TG 68:3

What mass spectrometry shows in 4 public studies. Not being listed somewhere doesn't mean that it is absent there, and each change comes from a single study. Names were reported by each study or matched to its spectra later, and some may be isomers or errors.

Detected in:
22Rv1 cells (Homo sapiens)  1 study
HEK293T cells (Homo sapiens)  1 study
liver (Mus musculus)  1 study
inguinal adipose tissue (Mus musculus)  1 study
perigonadal adipose tissue (Mus musculus)  1 study